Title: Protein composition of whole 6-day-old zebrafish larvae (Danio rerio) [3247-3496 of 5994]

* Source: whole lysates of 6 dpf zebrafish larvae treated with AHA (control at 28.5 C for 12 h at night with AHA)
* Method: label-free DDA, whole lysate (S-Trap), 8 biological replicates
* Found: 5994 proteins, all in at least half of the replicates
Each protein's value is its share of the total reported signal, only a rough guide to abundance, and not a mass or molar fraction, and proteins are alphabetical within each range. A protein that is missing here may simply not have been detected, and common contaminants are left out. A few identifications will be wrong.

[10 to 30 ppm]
* ampd2b, AMP deaminase [B8JIS9]
* camk2b2, Calcium/calmodulin-dependent protein kinase [A0A286Y8I7]
* ccdc124, Coiled-coil domain-containing protein 124 [Q6PHE8]
* cd2apl, CD2-associated protein [F1R1N9]
* cd9l, Tetraspanin [Q1L9G6]
* cnot9, CCR4-NOT transcription complex subunit 9 [Q6NWL4]
* cpne7, Copine VII [E7F725]
* cwc15, Acyl-CoA synthetase long chain family member 4b [A5WV15]
* dcamkl1, Doublecortin-like kinase 1a [E9QBD0]
* ela2, Elastase 2 [A0A0R4IXD6]
* fa19f10, MORC family CW-type zinc finger 2 [Q68EG7]
* fj83g12, Coronin [Q7SX58]
* fk69c03, Tpd52-like 2a [E9QG97]
* galk1, Galactokinase 1 [F1R3T4]
* gfpt2, Glutamine--fructose-6-phosphate transaminase (isomerizing) [F1QKU5]
* gne, Glucosamine (UDP-N-acetyl)-2-epimerase/N-acetylmannosamine kinase [A0A0R4II12]
* ipo4, Importin 4 [A0A2R8RZX0]
* iqsec1a, SEC7 domain-containing protein [F1QCJ4]
* l1camb, L1 cell adhesion molecule, paralog b [F1R5A9]
* lancl1, Glutathione S-transferase LANCL1 [Q90ZL2]
* lrrc59, Leucine-rich repeat-containing protein 59 [F1R8Q3]
* msh2, DNA mismatch repair protein [F1QEP5]
* pa2g4b, Proliferation-associated 2G4, b [A0A0R4IQ97]
* pithd1, PITH domain-containing protein 1 [Q6NYX8]
* prr12a, Proline-rich 12a [A0A0R4IRJ4]
* rbfox2, RNA-binding fox-1 homolog 2 [F1QZC1]
* sb:cb385, Prolactin regulatory element-binding [Q6DHN1]
* sec24a, SEC24 homolog A, COPII coat complex component [A0A0R4ICL5]
* seh1l, Nucleoporin SEH1 [Q6TGU2]
* si:ch211-13c6.2, Si:ch211-13c6.2 [F6NW08]
* si:ch211-160i2.3, ArfGAP with SH3 domain, ankyrin repeat and PH domain 1a [B3DI91]
* si:dkey-273o13.5, Ribosomal protein S6 kinase [A2BIB3]
* stard14, START domain-containing 14 [A0A2R8Q7A5]
* tbrg4, Transforming growth factor beta regulator 4 [E7F3K7]
* thbs3b, Thrombospondin-3b [A0A0R4IH11]
* tmx3a, Thioredoxin-related transmembrane protein 3a [A0A2R8QHZ9]
* wu:fi43b02, Nucleolar protein 6 [F1Q4S6]
* zgc:100815, THO complex 3 [Q6AXK9]
* zgc:162825, Fibroblast growth factor-binding protein 2b [F1QLT3]
* zgc:92091, Testin [F1QNJ3]

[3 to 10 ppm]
* A0A0G2KSV9, MIF4G domain-containing protein
* A0A2R8QB62, Hook microtubule tethering protein 3
* A0A2R8QI11, Phospholipid-transporting ATPase
* aak1b, AP2-associated kinase 1b [E7F2L1]
* abcb8, Mitochondrial potassium channel ATP-binding subunit [Q56A55]
* abcd3a, ATP-binding cassette, sub-family D (ALD), member 3a [A0A0R4IRL4]
* acmsd, 2-amino-3-carboxymuconate-6-semialdehyde decarboxylase [A0A0R4IW72]
* acsl2, Acyl-CoA synthetase long chain family member 2 [E7F351]
* ap3b1a, Adaptor-related protein complex 3 subunit beta 1a [A0A0G2KCY3]
* apobec2a, Apolipoprotein B mRNA-editing enzyme, catalytic polypeptide-like 2a [F8W3Q7]
* appl2, Adaptor protein, phosphotyrosine interaction, PH domain and leucine zipper-containing 2 [F1RB27]
* aqp8a.2, Aquaporin 8a, tandem duplicate 2 [D3TI82]
* aqp9b, Aquaporin 9b [F1QA20]
* arpp19, cAMP-regulated phosphoprotein 19a [Q6PFV1]
* atg7, Ubiquitin-like modifier-activating enzyme ATG7 [A0A0G2KPR3]
* atp13a1, Endoplasmic reticulum transmembrane helix translocase [F1R1X4]
* bcas2, Pre-mRNA-splicing factor SPF27 [Q5RKQ0]
* bdh1, 3-hydroxybutyrate dehydrogenase, type 1 [F1R9B4]
* Bf-1, Complement factor B [F1R886]
* btaf1, BTAF1 RNA polymerase II, B-TFIID transcription factor-associated [B8A5E7]
* bxdc1, Ribosome production factor 2 homolog [Q6P0C5]
* cald1a, Caldesmon 1a [A0A2R8QRU4]
* casp3b, Caspase 3, apoptosis-related cysteine peptidase b [F1Q7K7]
* cb395, Acetyl-coenzyme A synthetase [F1QYS7]
* ccdc136b, Coiled-coil domain-containing 136b [E9QD51]
* ccdc56, Cytochrome c oxidase assembly factor 3 [F1QBJ3]
* cfhl4, Complement factor H-like 4 [A0A0R4IPL8]
* chchd6b, Coiled-coil-helix-coiled-coil-helix domain-containing 6b [F1RBH3]
* clica, Chloride intracellular channel 3 [Q6P5J7]
* clstn1, Calsyntenin-1 [F1R520]
* cluh, Clustered mitochondria protein homolog [A0JMD0]
* cmlc2, Myosin light chain 2 Mlc2a [Q801M3]
* col2a1b, Collagen, type II, alpha 1b [A0A0H2UKU2]
* coq6, Ubiquinone biosynthesis monooxygenase COQ6, mitochondrial [F1RAX8]
* cox4i1l, Cytochrome c oxidase subunit 4 [F1R6I1]
* cpne5, Copine Vb [A0A286Y928]
* cpsf1, Cleavage and polyadenylation specificity factor subunit 1 [A0A0R4IC37]
* csnk2a2a, Casein kinase 2, alpha prime polypeptide a [Q7ZU33]
* csnk2a2b, Casein kinase 2, alpha prime polypeptide b [E7FCZ6]
* cul2, Cullin 2 [A0A286Y8D7]
* cwf19l1, CWF19-like protein 1 [Q5RGJ5]
* cxadr, Coxsackievirus and adenovirus receptor homolog [Q90Y50]
* dao.2, D-amino-acid oxidase, tandem duplicate 2 [A2BGT2]
* dido1, Death inducer-obliterator 1 [F1QQA3]
* DRG2, Developmentally-regulated GTP-binding protein 2 [Q6TH20]
* enpp6, Choline-specific glycerophosphodiester phosphodiesterase [F1QVT8]
* fb15b04, HIV-1 Tat interactive protein 2 [Q90Z77]
* fbxo44, F-box protein 44 [F1QSL6]
* fc04h03, Protein NDRG3 [Q7SY38]
* fc18f11, Tetraspanin [F1Q6P4]
* fc36a08, GlcNAc 2-epimerase [B0S6K7]
* fc36f11, 5'-nucleotidase, cytosolic IIa [E7FC21]
* fc52b09, TSR1 ribosome maturation factor [E7FCX4]
* fc54c06, SRF-dependent transcription regulation-associated protein [Q6DI30]
* fhl3a, Four and a half LIM domains 3a [E7EZP9]
* fxyd6, FXYD domain-containing ion transport regulator [F1QK04]
* gankyrin, Gankyrin [Q6TGV5]
* glg1a, Golgi apparatus protein 1 [E7EXW8]
* glrx, Glutaredoxin (thioltransferase) [F1R5W4]
* gmppab, Mannose-1-phosphate guanyltransferase alpha-B [F1QZ78]
* gna13, G-protein alpha 13a [Q5YKG3]
* gnb5a, Guanine nucleotide-binding protein subunit beta-5a [A1L271]
* gorasp1a, Golgi reassembly-stacking protein 1a [B0S774]
* gtf2b, General transcription factor TFIIB [A0A0R4IRB5]
* gtf2f1, Transcription initiation factor IIF subunit alpha [Q5PNQ6]
* gusb, Beta-glucuronidase [F1QGS9]
* Hnrpc [A0A0R4IKH3]
* idh3b, Isocitrate dehydrogenase [A0A2R8PY75]
* im:6911242, Uridine phosphorylase [Q5CZW2]
* im:6912645, Protein phosphatase, Mg2+/Mn2+-dependent, 1K [F1R0V7]
* im:7143385, Cytoskeleton-associated protein 5 [A0A0R4IA93]
* insra, Tyrosine-protein kinase receptor [F1QNX5]
* irf2bp1, Interferon regulatory factor 2-binding protein 1 [Q1LV17]
* kiaa0513, Uncharacterized protein KIAA0513 homolog [Q6GML0]
* kpna4, Importin subunit alpha [F1QEW3]
* kpna5, Importin subunit alpha [A0A0R4I9E5]
* lamp5, Lysosome-associated membrane glycoprotein 5 [A8WFR0]
* leo1, RNA polymerase-associated protein LEO1 [Q6NYV9]
* letm1, Leucine zipper-EF-hand-containing transmembrane protein 1 [A0A0R4IDC7]
* LOC100004299, Rho GTPase-activating protein 35a [E7F8G5]
* LOC107587356, Ubiquitin-conjugating enzyme E2G 1a (UBC7 homolog, yeast) [Q7ZVK2]
* LOC794872, Procollagen C-endopeptidase enhancer b [B3DJG2]
* lrp1aa, Low density lipoprotein receptor-related protein 1Aa [A0A0H2UKL4]
* lrrc1, Leucine-rich repeat-containing 1 [A0A0G2L0N2]
* lypc, Ly6 domain-containing, pigment cell [X1WGJ5]
* lzic, Protein LZIC [Q6DHH7]
* madd, MAP kinase-activating death domain protein [A0A2R8QAW3]
* maft, Transcription factor mafT [Q7T3H0]
* mgarpa, Si:ch211-235e9.8 [E7F5B6]
* mrpl11, 60S ribosomal protein L12 [F1Q685]
* mrps17, Mitochondrial ribosomal protein S17 [Q503X4]
* mrps30, Mitochondrial ribosomal protein S30 [A0A0R4IFK5]
* myo1eb, Myosin IEb [F1QJK0]
* myoz2, Myozenin 2 [Q6P2T2]
* neu3.2, Exo-alpha-sialidase [Q6DEM9]
* nfasca, Neurofascin homolog (chicken) a [A0A2R8RN55]
* nifk, MKI67 FHA domain-interacting nucleolar phosphoprotein [Q8JIY8]
* nop10, H/ACA ribonucleoprotein complex subunit 3 [Q6DRH5]
* nrp2b, Neuropilin [B0S6D0]
* nudcd1, NudC domain-containing protein 1 [A8E7L6]
* nup43, Nucleoporin 43 [Q5RFW3]
* ociad1, OCIA domain-containing protein 1 [Q6NYD7]
* ompa, Olfactory marker protein a [A0A0R4IX22]
* opa3, Optic atrophy 3 protein homolog [Q1L9A2]
* osbpl11, Oxysterol-binding protein [B0S5M3]
* pak1, Non-specific serine/threonine protein kinase [A0A0R4IH73]
* pclob, Piccolo presynaptic cytomatrix protein b [A0A0R4IGI4]
* pef1, Peflin [Q6DC93]
* pfdn1, Prefoldin subunit 1 [Q5D016]
* pfkpb, ATP-dependent 6-phosphofructokinase [X1WDM7]
* phkb, Phosphorylase b kinase regulatory subunit [F8W2U7]
* phyhd1, Phytanoyl-CoA dioxygenase domain-containing protein 1 [Q5U3U0]
* pi4kaa, Phosphatidylinositol 4-kinase, catalytic, alpha a [F1RCP0]
* pin4, Peptidyl-prolyl cis-trans isomerase NIMA-interacting 4 [Q503Y7]
* plxna4, Plexin-A4 [Q6BEA0]
* polr1a, DNA-directed RNA polymerase subunit [A0A0R4I9V4]
* pp2cb, Protein-serine/threonine phosphatase [Q68FN4]
* ppcs, Phosphopantothenoylcysteine synthetase [F1QLS7]
* ppie, Peptidyl-prolyl cis-trans isomerase E [A0A0R4IBK2]
* ppwd1, Peptidylprolyl isomerase domain and WD repeat-containing 1 [F1QF68]
* prkcb1l, Protein kinase C [Q7T2C5]
* prkcsh, Glucosidase 2 subunit beta [F1RBW3]
* prmt3, Protein arginine methyltransferase 3 [B0V0W5]
* prrc2c, Proline-rich coiled-coil 2C [A0A286YBN1]
* psme4b, Proteasome activator complex subunit 4B [F1QE31]
* ptgdsb.2, Prostaglandin D2 synthase b, tandem duplicate 2 [F1R6B8]
* ptpn11a, Tyrosine-protein phosphatase non-receptor type [A0A2R8QL35]
* ptpn2l, Tyrosine-protein phosphatase non-receptor type [Q803R3]
* purab, Purine-rich element-binding protein Ab [A0A0R4I9N0]
* pus7, Pseudouridine synthase 7 [B1H1H9]
* pwp1, PWP1 homolog, endonuclein [A0A2R8Q6Z2]
* rab25, Novel protein similar to vertebrate RAB25, member RAS oncogene family (RAB25) [Q1LVA5]
* rab35b, RAB35, member RAS oncogene family b [B8JLR8]
* rab5al, RAB5A, member RAS oncogene family like [Q7ZUG4]
* rapsyn, Rapsyn protein [Q8QGW4]
* rfx1a, Regulatory factor X, 1a (influences HLA class II expression) [E7EZ03]
* ric8b, Novel protein [Q1LWD2]
* rnf20, E3 ubiquitin protein ligase [F1R926]
* s100t, Protein S100 [F1R758]
* sara2, SAR1a gene homolog 2 (S. cerevisiae) [Q6PBX2]
* scamc2b, Calcium-binding mitochondrial carrier protein SCaMC-2-B [F1QR29]
* scly, Selenocysteine lyase [A8WFT4]
* sdr16c5a, Short chain dehydrogenase/reductase family 16C, member 5a [A0A2R8QN16]
* sgip1a, SH3GL-interacting endocytic adaptor 1a [X1WH42]
* si:ch1073-179p4.3, Thioredoxin-disulfide reductase [F1Q6Z6]
* si:ch211-101l18.4, Eukaryotic translation initiation factor 2B, subunit 4 delta [A0A286Y8J6]
* si:ch211-127i16.2, Amine oxidase [A0A0R4IEI2]
* si:ch211-156b7.4 [A0A0R4IQ83]
* si:ch211-175m2.5 [A0A2R8Q6Y2]
* si:ch211-199i15.5, Si:ch211-199i15.5 [A0A0R4ITI9]
* si:ch211-8a9.5, Splicing factor 3B subunit 5 [Q6ZM78]
* si:dkey-125i10.3, Si:dkey-125i10.3 [F8W2V3]
* si:dkey-164f24.2, Si:dkey-164f24.2 [A0A286Y8V3]
* si:dkey-202g17.3, Si:dkey-202g17.3 [X1WDW3]
* si:dkey-21e2.16, Si:dkey-21e2.16 [Q1LUQ5]
* si:dkey-266j7.2, Si:dkey-266j7.2 [A0A2R8RSK7]
* si:dkey-9i23.15, Si:dkey-9i23.15 [B8A638]
* si:dkeyp-110a12.4, Si:dkeyp-110a12.4 [E7F822]
* SI:zC146F4.4, Procollagen-proline 4-dioxygenase [E7FEB4]
* sierrabraf, B-Raf proto-oncogene, serine/threonine kinase [Q1LYG2]
* slc12a7b, Solute carrier family 12 member 7b [E7FDX8]
* slc16a10, Monocarboxylate transporter 10 [A1L1W9]
* smg6, Telomerase-binding protein EST1A [A0A0R4IZ84]
* smpdl3b, Sphingomyelin phosphodiesterase acid-like 3B [F8W4E2]
* sptbn4b, Spectrin, beta, non-erythrocytic 4b [F1RAJ3]
* srgap2, SLIT-ROBO Rho GTPase-activating protein 2 [B0S6J3]
* stat5b, Signal transducer and activator of transcription [F1QWX2]
* stk24, Serine/threonine kinase 24b (STE20 homolog, yeast) [A0A0R4IN78]
* thoc7, THO complex subunit 7 homolog [Q6DGZ3]
* tm4sf2b, Tetraspanin [B0VEQ2]
* tm6sf2, Transmembrane 6 superfamily member 2 [Q1LV23]
* tnr, Tenascin R (Restrictin, janusin) [A2CF37]
* tnw, Tenascin N [B0S6K5]
* tsnax, Translin-associated factor X [A0A2R8QG76]
* ube4b, Ubiquitination factor E4B, UFD2 homolog (S. cerevisiae) [E7FEA3]
* ugt1ab, UDP glucuronosyltransferase 1 family, polypeptide A7 [F1R1P2]
* utp20, UTP20 small subunit processome component [A0A0R4IQW7]
* vrk1, Serine/threonine-protein kinase VRK1 [F1QA55]
* wapla, WAPL cohesin release factor a [F1QU33]
* wu:fa03f07, Zinc finger protein 207, a [Q6P0T3]
* wu:fa19h06, COP9 constitutive photomorphogenic homolog subunit 7A [F6PBL6]
* wu:fb16f03, Uncharacterized protein [A0A2R8QH90]
* wu:fb33e10, WD repeat domain 36 [A3KPR1]
* wu:fc04b03, Calcium-regulated heat stable protein 1 [Q6PHF1]
* wu:fi34c06, Small monomeric GTPase [Q7SY59]
* wu:fk19d08, Thromboxane A synthase 1 (platelet) [Q1LUX9]
* wu:fk30f01, Ras homolog family member Gb [Q803F2]
* wu:fk70c05, TANK-binding kinase 1 [Q0GKD6]
* xirp2b, Xin actin-binding repeat-containing 2b [F1QP52]
* xpo5 [A0A0R4IK82]
* zgc:103489, Armadillo repeat-containing protein 1 [Q5PR58]
* zgc:110115, U2 snRNP auxiliary factor large subunit [E7F8Y4]
* zgc:110468, NECAP endocytosis-associated 2 [F1RAQ5]
* zgc:110652, Multifunctional methyltransferase subunit TRM112-like protein [Q503F3]
* zgc:112155, Peroxisomal trans-2-enoyl-CoA reductase [Q567C7]
* zgc:112385, HIG1 hypoxia-inducible domain family, member 2A [Q566Y4]
* zgc:153967, Tripartite motif-containing 3b [A0A286YB14]
* zgc:171644, Asparaginase [A0A0R4IU93]
* zgc:56473, Eukaryotic translation initiation factor 2B, subunit 3 gamma [Q7ZTY5]
* zgc:56497, Tetratricopeptide repeat domain 9C [Q7ZUI3]
* zgc:56547, Upstream transcription factor 1 [F1QUA1]
* zgc:66026, Ceramidase [Q6PH71]
* zgc:66110, Dihydrolipoamide acetyltransferase component of pyruvate dehydrogenase complex [F1R0J8]
* zgc:77712, Heterogeneous nuclear ribonucleoprotein H1 [Q6P0V0]
* zgc:91835, Drebrin-like a [Q6GMH1]
* zgc:92116, Small monomeric GTPase [Q5U3A3]
* zgc:92294, Synembryn-A [E7F1K0]
* zgc:92337, CoA synthase [Q66HW0]
* zgc:92579, ADP-ribosylation factor-interacting protein 2a [Q5XIZ7]
* zp22, PRA1 family protein [Q6DGQ9]